**CTHT_0023060 (Eukaryotic peptide chain release factor subunit 1-like protein), Chaetomium thermophilum [G0S4P5]**

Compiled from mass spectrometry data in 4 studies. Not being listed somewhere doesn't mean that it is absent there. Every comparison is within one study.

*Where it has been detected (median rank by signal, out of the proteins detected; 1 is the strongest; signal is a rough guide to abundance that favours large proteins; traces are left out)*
• cultured cells  rank 910 of 5000 (1 study)
• mycelium  rank 1400 of 3700 (1 study)

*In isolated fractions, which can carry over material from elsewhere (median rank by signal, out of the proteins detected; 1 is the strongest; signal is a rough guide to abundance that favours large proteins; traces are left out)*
• cultured cells, high-molecular-weight SEC fractions  rank 240 of 3000 (1 study)

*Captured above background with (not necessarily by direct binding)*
• ribosome-pellet fraction of anti-FLAG pull-downs from Chaetomium thermophilum membranes | SND3-TwinStrep/CCDC47-FLAG pull-down vs wild-type control pull-down, both in the ribosome-pellet fraction | 2.9× (n=4)